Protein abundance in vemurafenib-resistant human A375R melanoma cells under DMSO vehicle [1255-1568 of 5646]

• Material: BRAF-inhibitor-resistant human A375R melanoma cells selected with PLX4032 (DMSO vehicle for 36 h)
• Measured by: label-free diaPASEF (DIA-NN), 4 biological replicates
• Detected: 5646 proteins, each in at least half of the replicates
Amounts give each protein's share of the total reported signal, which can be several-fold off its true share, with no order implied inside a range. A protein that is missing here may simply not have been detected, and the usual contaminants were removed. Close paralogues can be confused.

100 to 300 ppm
A0A1W2PNV4 (Actin-related protein 2/3 complex subunit 1A); AATF (Protein AATF); ABCF1 (ATP-binding cassette sub-family F member 1); ACIN1 (Apoptotic chromatin condensation inducer in the nucleus); ACO2 (Aconitate hydratase, mitochondrial); ACOT9 (Acyl-coenzyme A thioesterase 9, mitochondrial); ADD1 (Alpha-adducin); AGPS (Alkyldihydroxyacetonephosphate synthase, peroxisomal); AHCYL1 (S-adenosylhomocysteine hydrolase-like protein 1); AIMP2 (Aminoacyl tRNA synthase complex-interacting multifunctional protein 2); AKR7A2 (Aflatoxin B1 aldehyde reductase member 2); ALDH9A1 (4-trimethylaminobutyraldehyde dehydrogenase); ANPEP (Aminopeptidase N); ANXA7 (Annexin A7); AP1B1 (AP-1 complex subunit beta-1); AP1G1 (AP-1 complex subunit gamma-1).
AP1M1 (AP-1 complex subunit mu-1); AP2B1 (AP-2 complex subunit beta); ARF6 (ADP-ribosylation factor 6); ARFGEF2 (Brefeldin A-inhibited guanine nucleotide-exchange protein 2); ARL3 (ADP-ribosylation factor-like protein 3); ATG3 (Ubiquitin-like-conjugating enzyme ATG3); ATP1B1 (Sodium/potassium-transporting ATPase subunit beta-1); ATP2B1 (Plasma membrane calcium-transporting ATPase 1); ATP5ME (ATP synthase F(0) complex subunit e, mitochondrial); ATP6V0D1 (V-type proton ATPase subunit d 1); ATP6V1B2 (V-type proton ATPase subunit B, brain isoform); ATRIP (ATR-interacting protein); BAG3 (BAG family molecular chaperone regulator 3); BAG6 (Large proline-rich protein BAG6); BANP (Protein BANP); BCAS2 (Pre-mRNA-splicing factor SPF27).
BCAT1 (Branched-chain-amino-acid aminotransferase, cytosolic); BLVRB (Flavin reductase (NADPH)); BOP1 (Ribosome biogenesis protein BOP1); BROX (BRO1 domain-containing protein BROX); BYSL (Bystin); CAB39 (Calcium-binding protein 39); CALD1 (Caldesmon); CAPN1 (Calpain-1 catalytic subunit); CAV1 (Caveolin-1); CBFB (Core-binding factor subunit beta); CCAR2 (Cell cycle and apoptosis regulator protein 2); CCDC47 (PAT complex subunit CCDC47); CCDC86 (Coiled-coil domain-containing protein 86); CD109 (CD109 antigen); CD59 (CD59 glycoprotein); CDK2 (Cyclin-dependent kinase 2).
CEMIP2 (Cell surface hyaluronidase CEMIP2); CHD1L (Chromodomain-helicase-DNA-binding protein 1-like); CHERP (Calcium homeostasis endoplasmic reticulum protein); CHTOP (Chromatin target of PRMT1 protein); CIRBP (Cold-inducible RNA-binding protein); CISD2 (CDGSH iron-sulfur domain-containing protein 2); CKAP5 (Cytoskeleton-associated protein 5); CLINT1 (Clathrin interactor 1); COPS3 (COP9 signalosome complex subunit 3); COPS4 (COP9 signalosome complex subunit 4); COPS7B (COP9 signalosome complex subunit 7b); CPOX (Oxygen-dependent coproporphyrinogen-III oxidase, mitochondrial); CTBP1 (C-terminal-binding protein 1); CTSZ (Cathepsin Z); CUL4A (Cullin-4A); DAP3 (Small ribosomal subunit protein mS29).
DDX42 (ATP-dependent RNA helicase DDX42); DDX47 (Probable ATP-dependent RNA helicase DDX47); DHCR24 (Delta(24)-sterol reductase); DIAPH1 (Protein diaphanous homolog 1); DIMT1 (Dimethyladenosine transferase); DLAT (Dihydrolipoyllysine-residue acetyltransferase component of pyruvate dehydrogenase complex, mitochondrial); DNAJA3 (DnaJ homolog subfamily A member 3, mitochondrial); DNAJB11 (DnaJ homolog subfamily B member 11); DNAJC13 (DnaJ homolog subfamily C member 13); DNMT1 (DNA (cytosine-5)-methyltransferase 1); DPP3 (Dipeptidyl peptidase 3); DSG2 (Desmoglein-2); DUSP12 (Dual specificity protein phosphatase 12); DYNC1I2 (Cytoplasmic dynein 1 intermediate chain 2); EIF2B2 (Translation initiation factor eIF2B subunit beta); EMC1 (ER membrane protein complex subunit 1).
EMC3 (ER membrane protein complex subunit 3); ENAH (Protein enabled homolog); ERAP1 (Endoplasmic reticulum aminopeptidase 1); ERLIN2 (Erlin-2); ERO1A (ERO1-like protein alpha); EXOSC6 (Exosome complex component MTR3); EXOSC9 (Exosome complex component RRP45); FAF1 (FAS-associated factor 1); FAF2 (FAS-associated factor 2); FAM120A (Constitutive coactivator of PPAR-gamma-like protein 1); FAM98A (Protein FAM98A); FAM98B (Protein FAM98B); FDXR (NADPH:adrenodoxin oxidoreductase, mitochondrial); FIP1L1 (Pre-mRNA 3'-end-processing factor FIP1); FKBP11 (Peptidyl-prolyl cis-trans isomerase FKBP11); FLII (Protein flightless-1 homolog).
GALE (UDP-glucose 4-epimerase); GALNT2 (Polypeptide N-acetylgalactosaminyltransferase 2); GAPVD1 (GTPase-activating protein and VPS9 domain-containing protein 1); GATAD2A (Transcriptional repressor p66-alpha); GGCT (Gamma-glutamylcyclotransferase); GIPC1 (PDZ domain-containing protein GIPC1); GLOD4 (Glyoxalase domain-containing protein 4); GNA11 (Guanine nucleotide-binding protein subunit alpha-11); GNL3 (Guanine nucleotide-binding protein-like 3); GNPNAT1 (Glucosamine 6-phosphate N-acetyltransferase); GOLT1B (Vesicle transport protein GOT1B); GPD2 (Glycerol-3-phosphate dehydrogenase, mitochondrial); GRHPR (Glyoxylate reductase/hydroxypyruvate reductase); GRIPAP1 (GRIP1-associated protein 1); GRPEL1 (GrpE protein homolog 1, mitochondrial); GRSF1 (G-rich sequence factor 1).
GTF2F1 (General transcription factor IIF subunit 1); GTF2F2 (General transcription factor IIF subunit 2); HCCS (Holocytochrome c-type synthase); HDAC2 (Histone deacetylase 2); HEXB (Beta-hexosaminidase subunit beta); HMGB3 (High mobility group protein B3); HMOX2 (Heme oxygenase 2); HYPK (Huntingtin-interacting protein K); IDH3A (Isocitrate dehydrogenase [NAD] subunit alpha, mitochondrial); IGF2BP3 (Insulin-like growth factor 2 mRNA-binding protein 3); IMP3 (U3 small nucleolar ribonucleoprotein protein IMP3); IPO4 (Importin-4); ITGB5 (Integrin beta-5); JAGN1 (Protein jagunal homolog 1); KLC1 (Kinesin light chain 1); KPNA6 (Importin subunit alpha-7).
L1RE1 (LINE-1 retrotransposable element ORF1 protein); LACTB2 (Endoribonuclease LACTB2); LAMTOR1 (Ragulator complex protein LAMTOR1); LAP3 (Cytosol aminopeptidase); LARP4 (La-related protein 4); LARS2 (Leucine--tRNA ligase, mitochondrial); LAS1L (Ribosomal biogenesis protein LAS1L); LLPH (Protein LLP homolog); LMAN1 (Protein ERGIC-53); LOXL4 (Lysyl oxidase homolog 4); LTA4H (Leukotriene A-4 hydrolase); MAPK1 (Mitogen-activated protein kinase 1); MARCKS (Myristoylated alanine-rich C-kinase substrate); MBNL1 (Muscleblind-like protein 1); MBOAT7 (Membrane-bound acylglycerophosphatidylinositol O-acyltransferase MBOAT7); MED13L (Mediator of RNA polymerase II transcription subunit 13-like).
METAP2 (Methionine aminopeptidase 2); MICU2 (Calcium uptake protein 2, mitochondrial); MPHOSPH10 (U3 small nucleolar ribonucleoprotein protein MPP10); MRI1 (Methylthioribose-1-phosphate isomerase); MRPL11 (Large ribosomal subunit protein uL11m); MRPL22 (Large ribosomal subunit protein uL22m); MRPL39 (Large ribosomal subunit protein mL39); MRPL53 (Large ribosomal subunit protein mL53); MRPS22 (Small ribosomal subunit protein mS22); MRPS27 (Small ribosomal subunit protein mS27); MTHFD1L (Monofunctional C1-tetrahydrofolate synthase, mitochondrial); MYADM (Myeloid-associated differentiation marker); MYCBP (c-Myc-binding protein); MYDGF (Myeloid-derived growth factor); NAA10 (N-alpha-acetyltransferase 10); NAA50 (N-alpha-acetyltransferase 50).
NCAPD2 (Condensin complex subunit 1); NCAPH (Condensin complex subunit 2); NDUFA11 (NADH dehydrogenase [ubiquinone] 1 alpha subcomplex subunit 11); NDUFA8 (NADH dehydrogenase [ubiquinone] 1 alpha subcomplex subunit 8); NDUFA9 (NADH dehydrogenase [ubiquinone] 1 alpha subcomplex subunit 9, mitochondrial); NDUFAF3 (NADH dehydrogenase [ubiquinone] 1 alpha subcomplex assembly factor 3); NDUFB1 (NADH dehydrogenase [ubiquinone] 1 beta subcomplex subunit 1); NDUFB4 (NADH dehydrogenase [ubiquinone] 1 beta subcomplex subunit 4); NDUFB6 (NADH dehydrogenase [ubiquinone] 1 beta subcomplex subunit 6); NDUFV1 (NADH dehydrogenase [ubiquinone] flavoprotein 1, mitochondrial); NHERF1 (Na(+)/H(+) exchange regulatory cofactor NHE-RF1); NMT1 (Glycylpeptide N-tetradecanoyltransferase 1); NOMO1 (BOS complex subunit NOMO1); NOP16 (Nucleolar protein 16); NOSIP (Nitric oxide synthase-interacting protein); NPM3 (Nucleoplasmin-3).
NRBP1 (Nuclear receptor-binding protein); NRDC (Nardilysin); NTMT1 (N-terminal Xaa-Pro-Lys N-methyltransferase 1); NUDCD1 (NudC domain-containing protein 1); OGFR (Opioid growth factor receptor); OVCA2 (Esterase OVCA2); P4HA1 (Prolyl 4-hydroxylase subunit alpha-1); PACSIN3 (Protein kinase C and casein kinase substrate in neurons protein 3); PAK2 (Serine/threonine-protein kinase PAK 2); PALS2 (Protein PALS2); PAPSS2 (Bifunctional 3'-phosphoadenosine 5'-phosphosulfate synthase 2); PBK (Lymphokine-activated killer T-cell-originated protein kinase); PDCD10 (Programmed cell death protein 10); PDCD11 (Protein RRP5 homolog); PDLIM7 (PDZ and LIM domain protein 7); PDS5A (Sister chromatid cohesion protein PDS5 homolog A).
PELP1 (Proline-, glutamic acid- and leucine-rich protein 1); PIK3CA (Phosphatidylinositol 4,5-bisphosphate 3-kinase catalytic subunit alpha isoform); PIK3R4 (Phosphoinositide 3-kinase regulatory subunit 4); PIR (Pirin); PLAUR (Urokinase plasminogen activator surface receptor); PMPCA (Mitochondrial-processing peptidase subunit alpha); PNN (Pinin); PNPT1 (Polyribonucleotide nucleotidyltransferase 1, mitochondrial); POLR1C (DNA-directed RNA polymerases I and III subunit RPAC1); PPA2 (Inorganic pyrophosphatase 2, mitochondrial); PPFIBP1 (Liprin-beta-1); PPIL1 (Peptidyl-prolyl cis-trans isomerase-like 1); PPP5C (Serine/threonine-protein phosphatase 5); PQBP1 (Polyglutamine-binding protein 1); PRPF31 (U4/U6 small nuclear ribonucleoprotein Prp31); PRPF40A (Pre-mRNA-processing factor 40 homolog A).
PRPF6 (Pre-mRNA-processing factor 6); PRPS1 (Ribose-phosphate pyrophosphokinase 1); PRPS2 (Ribose-phosphate pyrophosphokinase 2); PSMD9 (26S proteasome non-ATPase regulatory subunit 9); PTRHD1 (Putative peptidyl-tRNA hydrolase PTRHD1); PUS7 (Pseudouridylate synthase 7 homolog); PWP2 (Periodic tryptophan protein 2 homolog); PYCR1 (Pyrroline-5-carboxylate reductase 1, mitochondrial); QKI (KH domain-containing RNA-binding protein QKI); RAB8A (Ras-related protein Rab-8A); RALA (Ras-related protein Ral-A); RALY (RNA-binding protein Raly); RBM10 (RNA-binding protein 10); RBM25 (RNA-binding protein 25); RBPJ (Recombining binding protein suppressor of hairless); RDX (Radixin).
REEP5 (Receptor expression-enhancing protein 5); RFC2 (Replication factor C subunit 2); RFC4 (Replication factor C subunit 4); RHEB (GTP-binding protein Rheb); RNF20 (E3 ubiquitin-protein ligase BRE1A); RNMT (mRNA cap guanine-N(7) methyltransferase); RPA2 (Replication protein A 32 kDa subunit); RPL35A (Large ribosomal subunit protein eL33); RPL37A (Large ribosomal subunit protein eL43); RPL39/RPL39P5 (Large ribosomal subunit protein eL39); RPS6KA3 (Ribosomal protein S6 kinase alpha-3); RRM2 (Ribonucleoside-diphosphate reductase subunit M2); RRP7A (Ribosomal RNA-processing protein 7 homolog A); RSU1 (Ras suppressor protein 1); SAP18 (Histone deacetylase complex subunit SAP18); SART1 (U4/U6.U5 tri-snRNP-associated protein 1).
SCP2 (Sterol carrier protein 2); SDHA (Succinate dehydrogenase [ubiquinone] flavoprotein subunit, mitochondrial); SEC11A (Signal peptidase complex catalytic subunit SEC11A); SEC14L2 (SEC14-like protein 2); SF3B6 (Splicing factor 3B subunit 6); SFSWAP (Splicing factor, suppressor of white-apricot homolog); SGTA (Small glutamine-rich tetratricopeptide repeat-containing protein alpha); SKIC3 (Superkiller complex protein 3); SLC25A24 (Mitochondrial adenyl nucleotide antiporter SLC25A24); SMARCA4 (SWI/SNF-related matrix-associated actin-dependent regulator of chromatin subfamily A member 4); SMARCE1 (SWI/SNF-related matrix-associated actin-dependent regulator of chromatin subfamily E member 1); SMC2 (Structural maintenance of chromosomes protein 2); SNRNP40 (U5 small nuclear ribonucleoprotein 40 kDa protein); SNTB2 (Beta-2-syntrophin); SNX1 (Sorting nexin-1); SNX2 (Sorting nexin-2).
SOAT1 (Sterol O-acyltransferase 1); SORD (Sorbitol dehydrogenase); SOX10 (Transcription factor SOX-10); SPANXB1 (Sperm protein associated with the nucleus on the X chromosome B1); SPATS2L (SPATS2-like protein); SRP72 (Signal recognition particle subunit SRP72); SRPRA (Signal recognition particle receptor subunit alpha); SRRM1 (Serine/arginine repetitive matrix protein 1); SRSF11 (Serine/arginine-rich splicing factor 11); STAT1 (Signal transducer and activator of transcription 1-alpha/beta); STRBP (Spermatid perinuclear RNA-binding protein); STUB1 (E3 ubiquitin-protein ligase CHIP); STX4 (Syntaxin-4); SUCLG1 (Succinate--CoA ligase [ADP/GDP-forming] subunit alpha, mitochondrial); SUCLG2 (Succinate--CoA ligase [GDP-forming] subunit beta, mitochondrial); SUMO1 (Small ubiquitin-related modifier 1).
SUPT5H (Transcription elongation factor SPT5); TBC1D15 (TBC1 domain family member 15); TBC1D5 (TBC1 domain family member 5); TERF2IP (Telomeric repeat-binding factor 2-interacting protein 1); TEX10 (Testis-expressed protein 10); TFB2M (Dimethyladenosine transferase 2, mitochondrial); TIMM23/TIMM23B (Mitochondrial import inner membrane translocase subunit Tim23); TIPRL (TIP41-like protein); TM9SF2 (Transmembrane 9 superfamily member 2); TM9SF3 (Transmembrane 9 superfamily member 3); TMED2 (Transmembrane emp24 domain-containing protein 2); TMEM43 (Transmembrane protein 43); TMOD3 (Tropomodulin-3); TOE1 (Target of EGR1 protein 1); TRIM25 (E3 ubiquitin/ISG15 ligase TRIM25); TRIP13 (Pachytene checkpoint protein 2 homolog).
TSFM (Elongation factor Ts, mitochondrial); TTC1 (Tetratricopeptide repeat protein 1); TUBB2A (Tubulin beta-2A chain); TUBG1 (Tubulin gamma-1 chain); TYMS (Thymidylate synthase); U2AF1 (Splicing factor U2AF 35 kDa subunit); U2SURP (U2 snRNP-associated SURP motif-containing protein); UBA6 (Ubiquitin-like modifier-activating enzyme 6); UBE2R2 (Ubiquitin-conjugating enzyme E2 R2); UBTF (Nucleolar transcription factor 1); UGP2 (UTP--glucose-1-phosphate uridylyltransferase); UQCR10 (Cytochrome b-c1 complex subunit 9); UTP15 (U3 small nucleolar RNA-associated protein 15 homolog); UTP20 (Small subunit processome component 20 homolog); UTP3 (Something about silencing protein 10); UTP4 (U3 small nucleolar RNA-associated protein 4 homolog).
VASP (Vasodilator-stimulated phosphoprotein); VPS29 (Vacuolar protein sorting-associated protein 29); VTA1 (Vacuolar protein sorting-associated protein VTA1 homolog); WDR18 (WD repeat-containing protein 18); WDR36 (WD repeat-containing protein 36); XPOT (Exportin-T); YTHDF2 (YTH domain-containing family protein 2); YTHDF3 (YTH domain-containing family protein 3); ZC3H15 (Zinc finger CCCH domain-containing protein 15); ZNF622 (Cytoplasmic 60S subunit biogenesis factor ZNF622).